Rab1b (Ras-related protein Rab-1B) in Mus musculus [Q9D1G1] (entries 1 to 250 of 501)

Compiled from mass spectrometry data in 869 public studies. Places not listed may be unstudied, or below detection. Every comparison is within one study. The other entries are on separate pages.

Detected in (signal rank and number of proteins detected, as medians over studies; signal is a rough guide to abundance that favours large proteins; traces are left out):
  nucleus pulposus: #60 of 4300 (1 study)
  cultured hippocampal neurons: #110 of 4400 (1 study)
  hepatoma cells: #170 of 8600 (1 study)
  bone marrow neutrophils: #130 of 4000 (3 studies, 61 to 800)
  gonadal white adipocytes: #190 of 7600 (1 study)
  kidney tubules: #180 of 6100 (2 studies, 130 to 240)
  macrophages: #180 of 5500 (2 studies, 140 to 220)
  MutuDC cells: #220 of 6400 (1 study)
  MIN6 cells: #300 of 8300 (1 study)
  spinal cord macrophages: #320 of 8400 (1 study)
  alveolar macrophages: #230 of 4000 (1 study)
  bone marrow myeloid cells: #64 of 300 (1 study)
  activated T cells: #180 of 2300 (1 study)
  paw skin: #320 of 6900 (2 studies, 270 to 360)
  midbrain: #290 of 5100 (1 study)
  mini-oocytes: #320 of 6000 (1 study)
  orthotopic ovarian tumor: #140 of 930 (1 study)
  mast cells: #380 of 6600 (1 study)
  γδT17 cells: #360 of 6100 (1 study)
  neuroblastoma tumor: #430 of 8200 (2 studies, 180 to 670)
  liver-recruited macrophages: #320 of 4600 (1 study)
  Hoxb8-derived macrophages: #340 of 5100 (2 studies, 170 to 520)
  full-grown oocytes: #280 of 3200 (2 studies, 140 to 410)
  osteoclasts: #280 of 3400 (1 study)
  astrocytes: #410 of 6800 (2 studies, 240 to 580)
  frontal cortex: #320 of 4200 (3 studies, 110 to 3900)
  oocytes: #260 of 2800 (6 studies, 80 to 1200)
  dorsal root ganglion: #460 of 7900 (3 studies, 360 to 1900)
  IMG microglial cells: #450 of 7700 (2 studies, 270 to 640)
  hematopoietic progenitor cells: #420 of 6600 (1 study)
  AML12 cells: #340 of 4100 (3 studies, 250 to 850)
  pancreatic cancer cells: #460 of 7100 (1 study)
  calvarial osteoblasts: #380 of 4800 (1 study)
  fetal liver HSPCs: #340 of 3800 (1 study)
  tenocytes: #440 of 6200 (1 study)
  bone marrow-derived dendritic cells: #320 of 2900 (2 studies, 170 to 470)
  colon (Mus musculus with Citrobacter rodentium): #410 of 4700 (1 study)
  round spermatids: #480 of 6100 (2 studies, 320 to 650)
  spermatocytes: #530 of 7000 (1 study)
  medial forebrain bundle: #250 of 1500 (1 study)
  blood myeloid cells: #500 of 6000 (1 study)
  intestinal epithelial cells: #550 of 7300 (1 study)
  intestinal crypt (Paneth cell-enriched): #200 of 1000 (1 study)
  hippocampal slice culture: #280 of 1800 (1 study)
  E0771 cells: #510 of 6000 (1 study)
  oocytes and preimplantation embryos: #340 of 2600 (1 study)
  right atrium: #500 of 5500 (2 studies, 130 to 870)
  BMA3.1A7 cells: #500 of 5500 (1 study)
  caudate putamen: #260 of 1500 (1 study)
  ventral mesencephalon: #260 of 1500 (1 study)
  left atrium: #500 of 5300 (2 studies, 160 to 840)
  aortic root: #340 of 2400 (1 study)
  synovial fluid: #310 of 2000 (1 study)
  visceral adipose tissue: #560 of 6300 (2 studies, 240 to 880)
  primary neurons: #680 of 9200 (1 study)
  MEF cells: #520 of 5100 (1 study)
  sublingual gland: #460 of 3900 (1 study)
  2-cell embryo: #320 of 1800 (2 studies, 300 to 330)
  pancreatic cancer organoids: #540 of 5100 (1 study)
  adipose tissue: #610 of 6500 (1 study)
  morula: #370 of 2400 (4 studies, 140 to 810)
  brainstem: #540 of 5000 (2 studies, 450 to 620)
  pancreatic islets: #570 of 5500 (7 studies, 110 to 1200)
  glomerular endothelial cells: #480 of 4000 (1 study)
  bone marrow: #590 of 5700 (2 studies, 340 to 830)
  Paneth cells (Mus musculus with Salmonella enterica): #520 of 4600 (1 study)
  8-cell embryo: #340 of 1900 (4 studies, 190 to 600)
  leukemia stem cells: #610 of 6100 (2 studies, 560 to 670)
  1-cell embryo: #350 of 2000 (2 studies, 340 to 370)
  MII oocytes: #480 of 3800 (4 studies, 110 to 990)
  4-cell embryo: #330 of 1700 (4 studies, 180 to 600)
  Hepa 1-6 cells: #620 of 6100 (2 studies, 480 to 760)
  cultured microglia: #670 of 7000 (1 study)
  stomach: #720 of 8000 (2 studies, 380 to 1100)
  neural retina: #630 of 6200 (2 studies, 560 to 700)
  J774A.1 cells: #630 of 5900 (1 study)
  bone marrow-derived macrophages (Mus musculus with Mycobacterium avium): #390 of 2100 (1 study)
  intestine: #650 of 6000 (4 studies, 250 to 3100)
  intestinal smooth muscle: #260 of 960 (1 study)
  bone marrow monocytes: #550 of 4100 (1 study)
  thoracic aorta: #760 of 7900 (1 study)
  metaphase II oocytes: #350 of 1600 (1 study)
  peritoneal macrophages: #710 of 6800 (1 study)
  cortex: #560 of 4200 (3 studies, 350 to 1000)
  C2C12 cells: #670 of 6100 (2 studies, 84 to 1300)
  bone marrow-derived dendritic cells (Mus musculus with Murine coronavirus): #440 of 2600 (1 study)
  brown adipose tissue: #540 of 3800 (12 studies, middle half 470 to 990)
  intestinal villus: #280 of 1000 (1 study)
  TtT/GF cells: #390 of 2000 (1 study)
  splenic CD4+ T cells: #360 of 1700 (1 study)
  C2C12 myotubes: #550 of 3800 (3 studies, 310 to 690)
  Paneth cells: #600 of 4600 (1 study)
  submandibular gland: #570 of 3900 (1 study)
  gastric epithelial cells: #610 of 4400 (1 study)
  cortical GFP-negative cells: #580 of 3900 (2 studies, 420 to 740)
  sciatic nerve: #690 of 5500 (6 studies, 200 to 2200)
  hippocampal CA pyramidal cell layer: #580 of 3800 (1 study)
  superior mesenteric artery: #470 of 2400 (1 study)
  mammary xenograft tumor (Homo sapiens with Mus musculus): #860 of 8100 (1 study)
  hypothalamus: #670 of 4800 (8 studies, middle half 570 to 730)
  granulosa cells: #550 of 3200 (1 study)
  embryonic cerebral cortex: #760 of 6200 (2 studies, 680 to 840)
  prostate: #540 of 3100 (2 studies, 490 to 590)
  mIMCD-3 cells: #690 of 5100 (2 studies, 670 to 700)
  Neuro-2a cells: #580 of 3500 (3 studies, 440 to 1500)
  bone marrow stromal cells: #280 of 800 (1 study)
  late 2-cell embryo: #710 of 5200 (2 studies, 560 to 870)
  dentate gyrus: #610 of 3800 (2 studies, 490 to 720)
  BV-2 cells: #760 of 6000 (5 studies, 410 to 1100)
  subcutaneous white adipose tissue: #820 of 6900 (2 studies, 560 to 1100)
  pulmonary artery smooth muscle cells: #470 of 2200 (1 study)
  primary myoblasts: #710 of 5000 (2 studies, 520 to 900)
  blastocyst: #650 of 4200 (5 studies, 110 to 1400)
  activated B cells: #890 of 7800 (2 studies, 670 to 1100)
  bone marrow-derived macrophages: #600 of 3600 (13 studies, middle half 340 to 1100)
  subcutaneous adipose tissue: #800 of 6200 (2 studies, 260 to 1300)
  brain endothelial cells: #560 of 3100 (7 studies, 140 to 720)
  hippocampus: #660 of 4100 (44 studies, middle half 440 to 830)
  epididymal white adipose tissue: #710 of 4800 (5 studies, 380 to 960)
  back skin: #620 of 3600 (1 study)
  Hoxb8-derived neutrophils: #640 of 3900 (1 study)
  corpus callosum: #740 of 5100 (2 studies, 720 to 750)
  lung neutrophils: #650 of 4000 (2 studies, 240 to 1100)
  EpH4 cells: #440 of 1800 (1 study)
  pericytes: #730 of 5000 (1 study)
  forepaw: #610 of 3500 (1 study)
  late 1-cell embryo: #750 of 5200 (2 studies, 590 to 920)
  small cell lung cancer cells: #790 of 5700 (1 study)
  cardiac endothelial cells: #480 of 2100 (1 study)
  marginal zone B cells: #740 of 4900 (1 study)
  heart left ventricle: #540 of 2500 (8 studies, middle half 460 to 730)
  splenic marginal zone B cells: #750 of 4900 (1 study)
  natural killer cells: #720 of 4600 (2 studies, 640 to 800)
  cerebral cortex: #710 of 4400 (16 studies, middle half 540 to 1000)
  embryo: #790 of 5400 (2 studies, 720 to 870)
  mesangial cells: #640 of 3500 (1 study)
  Y1 cells: #630 of 3400 (1 study)
  pancreatic epithelial cells: #800 of 5400 (1 study)
  colon epithelium (Mus musculus with Citrobacter rodentium): #870 of 6300 (1 study)
  tibialis anterior muscle: #550 of 2500 (2 studies, 500 to 600)
  cornea: #330 of 880 (1 study)
  spleen B cells: #850 of 5900 (2 studies, 770 to 930)
  aorta: #660 of 3600 (5 studies, 470 to 1000)
  lung: #790 of 5000 (21 studies, middle half 590 to 1200)
  CD8+ T cells: #900 of 6500 (14 studies, middle half 740 to 1400)
  myeloid-derived suppressor cells: #210 of 340 (1 study)
  microglia: #840 of 5600 (10 studies, middle half 510 to 1100)
  B cells: #890 of 6000 (3 studies, 580 to 4800)
  bone marrow pro/pre-B cells: #750 of 4200 (1 study)
  3T3-L1 adipocytes: #640 of 3000 (1 study)
  mixed forebrain culture: #680 of 3300 (1 study)
  CD4+ T cells: #920 of 6100 (9 studies, middle half 450 to 1800)
  suprachiasmatic nucleus: #460 of 1500 (1 study)
  liver endothelial cells: #760 of 4100 (1 study)
  intestinal juice: #230 of 360 (1 study)
  pancreas: #840 of 4800 (4 studies, 460 to 1000)
  intestinal organoids: #820 of 4600 (3 studies, 550 to 1200)
  preosteoclasts: #900 of 5600 (1 study)
  right ventricle: #840 of 4800 (4 studies, 190 to 1300)
  circle of Willis: #780 of 4000 (1 study)
  MH22a cells: #980 of 6300 (1 study)
  spermatogonia: #950 of 5900 (2 studies, 560 to 1300)
  prefrontal cortex: #920 of 5600 (4 studies, 770 to 1600)
  cornea (Mus musculus with Homo sapiens): #360 of 830 (1 study)
  small intestine epithelium: #800 of 4200 (2 studies, 590 to 1000)
  lung adenocarcinoma cells: #920 of 5500 (1 study)
  striatum: #850 of 4700 (11 studies, middle half 500 to 970)
  spinal cord: #710 of 3300 (6 studies, 200 to 1600)
  thalamus: #890 of 5200 (2 studies, 280 to 1500)
  pre-B cells: #680 of 3000 (2 studies, 370 to 1000)
  hippocampal graft (Homo sapiens with Mus musculus): #1100 of 7600 (1 study)
  nucleus accumbens: #520 of 1700 (4 studies, 220 to 750)
  kidney: #880 of 4800 (26 studies, middle half 620 to 1300)
  heart: #740 of 3400 (32 studies, middle half 610 to 1100)
  NIH-3T3 cells: #890 of 4900 (7 studies, 340 to 1400)
  RAW264.7 cells: #890 of 4900 (5 studies, 480 to 1500)
  quadriceps muscle: #710 of 3100 (3 studies, 170 to 930)
  bEnd.3 cells: #940 of 5300 (2 studies, 430 to 1400)
  cortical thymic epithelial cells: #700 of 2900 (1 study)
  NCU10K cells: #770 of 3600 (1 study)
  kidney glomerulus: #1200 of 8800 (1 study)
  Hoxb8-FL cells: #680 of 2600 (1 study)
  gonadal white adipose tissue: #430 of 1000 (1 study)
  cerebellum: #790 of 3500 (10 studies, middle half 480 to 800)
  dentate gyrus granule cell layer: #820 of 3700 (1 study)
  peritoneal exudate cells: #940 of 4700 (1 study)
  left ventricle: #930 of 4600 (7 studies, 200 to 1500)
  spleen T cells: #800 of 3300 (1 study)
  hepatocytes: #1000 of 5300 (4 studies, 500 to 1200)
  blood plasma: #440 of 960 (3 studies, 190 to 1100)
  brain: #940 of 4400 (47 studies, middle half 580 to 1200)
  fibroblasts: #1100 of 6400 (2 studies, 1000 to 1200)
  retina: #790 of 3100 (15 studies, middle half 670 to 1300)
  cancer-associated fibroblasts: #1100 of 5500 (1 study)
  skin fibroblasts: #1100 of 5400 (1 study)
  blood basophils: #880 of 3700 (1 study)
  cone photoreceptors: #480 of 1100 (1 study)
  soleus muscle: #940 of 4200 (7 studies, 700 to 1200)
  lymph node fibroblastic reticular cells: #770 of 2800 (1 study)
  cardiomyocytes: #580 of 1600 (4 studies, 480 to 1100)
  Th17 cells: #1000 of 4600 (2 studies, 840 to 1200)
  cortical neurons: #1000 of 4900 (9 studies, middle half 720 to 1300)
  muscle stem cells: #1200 of 5900 (2 studies, 1100 to 1200)
  cytotoxic T cells: #1200 of 6600 (5 studies, 520 to 1400)
  heart infarct border zone: #820 of 2900 (1 study)
  cardiac outflow tract: #1200 of 6200 (1 study)
  colon epithelial cells: #1100 of 4700 (5 studies, 370 to 1400)
  intestinal dendritic cells: #370 of 580 (1 study)
  Th2 cells: #1300 of 7200 (2 studies, 940 to 1700)
  extensor digitorum longus muscle: #900 of 3400 (2 studies, 760 to 1000)
  RIL-175 cells: #680 of 1900 (1 study)
  small intestine: #1300 of 6900 (1 study)
  colon secretory progenitor cells: #520 of 1100 (1 study)
  liver: #1000 of 4500 (91 studies, middle half 730 to 1300)
  cortical neurons (Mus musculus with West Nile virus): #1100 of 4800 (1 study)
  immortalized bone marrow-derived macrophages: #1000 of 4400 (5 studies, 550 to 1700)
  colon enterocytes: #610 of 1500 (1 study)
  N9 microglia: #1300 of 6300 (1 study)
  gastrocnemius muscle: #970 of 3800 (4 studies, 840 to 1100)
  Pfa1 cells: #1000 of 4100 (1 study)
  reticulocytes: #710 of 2000 (1 study)
  Ba/F3 cells: #1100 of 4900 (3 studies, 940 to 3200)
  spleen: #1300 of 6100 (11 studies, middle half 620 to 1700)
  olfactory bulb: #970 of 3600 (3 studies, 840 to 4400)
  monocytic MDSCs: #700 of 1900 (1 study)
  cortical cultures: #1100 of 4200 (1 study)
  embryonic fibroblasts: #1100 of 4800 (26 studies, middle half 640 to 1300)
  cecal submucosal edema: #740 of 2100 (1 study)
  RAW264.7 cells (Mus musculus with Streptococcus suis): #870 of 2800 (1 study)
  blood progenitor cells: #1500 of 8300 (1 study)
  ovary: #1400 of 6900 (2 studies, 880 to 1900)
  GT1-7 cells: #1000 of 3700 (1 study)
  CLU177 cells: #1100 of 4100 (1 study)
  Purkinje cells: #870 of 2600 (1 study)
  testis: #1200 of 4800 (10 studies, middle half 540 to 1300)
  splenic red pulp macrophages: #1400 of 6400 (1 study)
  trachea: #610 of 1300 (1 study)
  sperm: #1100 of 4200 (3 studies, 1000 to 1200)
  thymus: #1500 of 7900 (2 studies, 1100 to 2000)
  colon absorptive progenitor cells: #700 of 1600 (1 study)
  colon: #1000 of 3300 (12 studies, middle half 850 to 1100)
  lung fibroblasts: #1500 of 7100 (1 study)
  preMegE bone marrow progenitors: #1100 of 4200 (1 study)
  tail tendon: #860 of 2300 (1 study)
  KPK cells: #1100 of 3700 (1 study)
  Hoxb8 progenitor cells: #1200 of 4800 (1 study)
  liver sinusoidal endothelial cells: #1500 of 6500 (1 study)
  T-cell blasts: #1200 of 4100 (1 study)
  somites: #1600 of 7500 (1 study)
  kidney (Mus musculus with Mouse kidney parvovirus): #830 of 2100 (1 study)